# Neurofascin-155–TurboID proximity labelling in mouse sternocleidomastoid muscle compared with mice lacking TurboID

Mice were engineered to express the biotin ligase TurboID fused to neurofascin-155 in skeletal muscle, under the human skeletal actin (HSA) promoter. Neurofascin is a cell adhesion molecule that is anchored by ankyrin scaffolds and concentrates in the perijunctional zone, the sodium-channel-rich band of muscle membrane around the neuromuscular junction. Biotin was injected intraperitoneally, and 24 hours later sternocleidomastoid muscles were taken. Biotinylated proteins were captured on streptavidin beads and quantified by spectral counting, and wild-type mice without TurboID that received the same biotin served as the background control.

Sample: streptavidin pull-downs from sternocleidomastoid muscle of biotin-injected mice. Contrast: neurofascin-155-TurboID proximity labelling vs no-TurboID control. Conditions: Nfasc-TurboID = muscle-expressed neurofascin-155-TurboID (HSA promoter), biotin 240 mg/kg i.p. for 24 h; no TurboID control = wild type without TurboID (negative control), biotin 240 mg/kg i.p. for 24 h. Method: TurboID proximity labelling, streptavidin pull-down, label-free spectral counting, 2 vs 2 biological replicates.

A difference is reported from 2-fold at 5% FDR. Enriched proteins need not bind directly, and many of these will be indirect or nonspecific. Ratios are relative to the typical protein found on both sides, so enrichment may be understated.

Of 1354 proteins compared, 125 were enriched.

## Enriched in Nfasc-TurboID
gene_name	protein_id	name	factor
Sptb	P15508	Spectrin beta chain, erythrocytic	360-fold
Dmd	P11531	Dystrophin	46-fold
Ank1	Q02357	Ankyrin-1	43-fold
Speg	Q62407	Striated muscle-specific serine/threonine-protein kinase	38-fold
Stim1	P70302	Stromal interaction molecule 1	31-fold
Naca	P70670	Nascent polypeptide-associated complex subunit alpha, muscle-specific form	27-fold
Pdlim3	O70209	PDZ and LIM domain protein 3	23-fold
Jph2	Q9ET78	Junctophilin-2	17-fold
Ryr1	E9PZQ0	Ryanodine receptor 1	5.1-fold
Atp2a1	Q8R429	Sarcoplasmic/endoplasmic reticulum calcium ATPase 1	3.3-fold

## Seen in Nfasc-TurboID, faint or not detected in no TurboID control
symbol	protein_id	protein_name	replicates_detected
Atp2a2	O55143	Sarcoplasmic/endoplasmic reticulum calcium ATPase 2	2/2
Cmya5	Q70KF4	Cardiomyopathy-associated protein 5	2/2
Ank3	G5E8K5	Ankyrin-3	2/2
Sptan1	P16546	Spectrin alpha chain, non-erythrocytic 1	2/2
Ehbp1l1	Q99MS7	EH domain-binding protein 1-like protein 1	2/2
Golga4	Q91VW5	Golgin subfamily A member 4	2/2
Abcc9	P70170	ATP-binding cassette sub-family C member 9	2/2
Sorbs2	Q3UTJ2	Sorbin and SH3 domain-containing protein 2	2/2
Mtm1	Q9Z2C5	Myotubularin	2/2
Nos1	Q9Z0J4	Nitric oxide synthase 1	2/2
Tln2	Q71LX4	Talin-2	2/2
Mypn	Q5DTJ9	Myopalladin	2/2
Bin1	O08539	Myc box-dependent-interacting protein 1	2/2
Map4	P27546	Microtubule-associated protein 4	2/2
Myo18a	Q9JMH9	Unconventional myosin-XVIIIa	2/2
Eps15l1	Q60902	Epidermal growth factor receptor substrate 15-like 1	2/2
Ank2	Q8C8R3	Ankyrin-2	2/2
Mical3	Q8CJ19	[F-actin]-monooxygenase MICAL3	2/2
Limch1	Q3UH68	LIM and calponin homology domains-containing protein 1	2/2
Mlip	Q5FW52	Muscular LMNA-interacting protein	2/2
Xirp1	O70373	Xin actin-binding repeat-containing protein 1	2/2
Fermt2	Q8CIB5	Fermitin family homolog 2	2/2
Skt	A2AQ25	Sickle tail protein	2/2
Dlg1	Q811D0	Disks large homolog 1	2/2
Tbc1d8	Q9Z1A9	TBC1 domain family member 8	2/2
Spag9	Q58A65	C-Jun-amino-terminal kinase-interacting protein 4	2/2
Cavin1	O54724	Caveolae-associated protein 1	2/2
Xirp2	Q4U4S6	Xin actin-binding repeat-containing protein 2	2/2
Dtna	Q9D2N4	Dystrobrevin alpha	2/2
Ktn1	Q61595	Kinectin	2/2
Alpk3	Q924C5	Alpha-protein kinase 3	2/2
Pals2	Q9JLB0	Protein PALS2	2/2
Slc12a2	P55012	Solute carrier family 12 member 2	2/2
Clcn1	Q64347	Chloride channel protein 1	2/2
Svil	Q8K4L3	Supervillin	2/2
Ablim2	Q8BL65	Actin-binding LIM protein 2	2/2
Scn4a	Q9ER60	Sodium channel protein type 4 subunit alpha	2/2
Sptbn1	Q62261	Spectrin beta chain, non-erythrocytic 1	2/2
Esyt1	Q3U7R1	Extended synaptotagmin-1	2/2
Sorbs1	Q62417	Sorbin and SH3 domain-containing protein 1	2/2
Epb41	P48193	Protein 4.1	2/2
Eef1a1	P10126	Elongation factor 1-alpha 1	2/2
Cavin4	A2AMM0	Caveolae-associated protein 4	2/2
Agfg1	Q8K2K6	Arf-GAP domain and FG repeat-containing protein 1	2/2
Clint1	Q99KN9	Clathrin interactor 1	2/2
Tns1	E9Q0S6	Tensin-1	2/2
Synpo2	Q91YE8	Synaptopodin-2	2/2
Scrib	Q80U72	Protein scribble homolog	2/2
Strn3	Q9ERG2	Striatin-3	2/2
Unc45b	Q8CGY6	Protein unc-45 homolog B	2/2
Adcy9	P51830	Adenylate cyclase type 9	2/2
Eif4g1	Q6NZJ6	Eukaryotic translation initiation factor 4 gamma 1	2/2
Srpra	Q9DBG7	Signal recognition particle receptor subunit alpha	2/2
Fhip1a	Q505K2	FHF complex subunit HOOK-interacting protein 1A	2/2
Stac3	Q8BZ71	SH3 and cysteine-rich domain-containing protein 3	2/2
Mapt	P10637	Microtubule-associated protein tau	2/2
Phactr4	Q501J7	Phosphatase and actin regulator 4	2/2
Stxbp3	Q60770	Syntaxin-binding protein 3	2/2
Cemip2	Q5FWI3	Cell surface hyaluronidase	2/2
Itsn1	Q9Z0R4	Intersectin-1	2/2
Kcna7	Q17ST2	Potassium voltage-gated channel subfamily A member 7	2/2
Dst	Q91ZU6	Dystonin	2/2
Eps15	P42567	Epidermal growth factor receptor substrate 15	2/2
Dysf	Q9ESD7	Dysferlin	2/2
Vapa	Q9WV55	Vesicle-associated membrane protein-associated protein A	2/2
E0CYV9	E0CYV9	Uncharacterized protein C4orf54 homolog	2/2
Clip1	Q922J3	CAP-Gly domain-containing linker protein 1	2/2
Lypla2	Q9WTL7	Acyl-protein thioesterase 2	2/2
Tppp3	Q9CRB6	Tubulin polymerization-promoting protein family member 3	2/2
Tigar	Q8BZA9	Fructose-2,6-bisphosphatase TIGAR	2/2
Snap23	O09044	Synaptosomal-associated protein 23	2/2
Eif4b	Q8BGD9	Eukaryotic translation initiation factor 4B	2/2
Tmcc1	Q69ZZ6	Transmembrane and coiled-coil domains protein 1	2/2
Esyt2	Q3TZZ7	Extended synaptotagmin-2	2/2
Cobl	Q5NBX1	Protein cordon-bleu	2/2
Kif5b	Q61768	Kinesin-1 heavy chain	2/2
Lnpk	Q7TQ95	Endoplasmic reticulum junction formation protein lunapark	2/2
Eno2	P17183	Gamma-enolase	2/2
Sec22b	O08547	Vesicle-trafficking protein SEC22b	2/2
Wnk2	Q3UH66	Serine/threonine-protein kinase WNK2	2/2
Atp2b1	G5E829	Plasma membrane calcium-transporting ATPase 1	2/2
Arfgap2	Q99K28	ADP-ribosylation factor GTPase-activating protein 2	2/2
Serpina3k	P07759	Serine protease inhibitor A3K	2/2
Slc4a7	Q8BTY2	Sodium bicarbonate cotransporter 3	2/2
Stam	P70297	Signal transducing adapter molecule 1	2/2
Picalm	Q7M6Y3	Phosphatidylinositol-binding clathrin assembly protein	2/2
Ehd4	Q9EQP2	EH domain-containing protein 4	2/2
Ppp3ca	P63328	Protein phosphatase 3 catalytic subunit alpha	2/2
Nrap	Q80XB4	Nebulin-related-anchoring protein	2/2
Slc9a2	Q3ZAS0	Sodium/hydrogen exchanger 2	2/2
Kif16b	B1AVY7	Kinesin-like protein KIF16B	2/2
Hspa4	Q61316	Heat shock 70 kDa protein 4	2/2
Cast	P51125	Calpastatin	2/2
Wfs1	P56695	Wolframin	2/2
Pacsin3	Q99JB8	Protein kinase C and casein kinase II substrate protein 3	2/2
Zdhhc5	Q8VDZ4	Palmitoyltransferase ZDHHC5	2/2
Snap29	Q9ERB0	Synaptosomal-associated protein 29	2/2
Eif4g2	Q62448	Eukaryotic translation initiation factor 4 gamma 2	2/2
Emd	O08579	Emerin	2/2
Mb21d2	Q8C525	Nucleotidyltransferase MB21D2	2/2
Usp5	P56399	Ubiquitin carboxyl-terminal hydrolase 5	2/2
Dag1	Q62165	Dystroglycan 1	2/2
Snx3	O70492	Sorting nexin-3	2/2
Pacsin2	Q9WVE8	Protein kinase C and casein kinase substrate in neurons protein 2	2/2
Kpna3	O35344	Importin subunit alpha-4	2/2
Camk2b	P28652	Calcium/calmodulin-dependent protein kinase type II subunit beta	2/2
C2cd2	E9Q3C1	C2 domain-containing protein 2	2/2
Comt	O88587	Catechol O-methyltransferase	2/2
Lims1	Q99JW4	LIM and senescent cell antigen-like-containing domain protein 1	2/2
Steap3	Q8CI59	Metalloreductase STEAP3	2/2
Rpl6	P47911	Large ribosomal subunit protein eL6	2/2
Rab11b	P46638	Ras-related protein Rab-11B	2/2
Etfdh	Q921G7	Electron transfer flavoprotein-ubiquinone oxidoreductase, mitochondrial	2/2
Rab11fip5	Q8R361	Rab11 family-interacting protein 5	2/2
Jsrp1	Q3MI48	Junctional sarcoplasmic reticulum protein 1	2/2

The most enriched proteins include the membrane scaffold through which neurofascin is anchored: ankyrin-1, ankyrin-3 and the spectrins Sptb and Sptan1. Dystrophin and nitric oxide synthase 1 are also enriched. Many others are sarcoplasmic reticulum and triad proteins, including ryanodine receptor 1, junctophilin-2, SERCA1 and SERCA2, STIM1 and BIN1, which fits labelling at the muscle surface membrane and the structures just beneath it.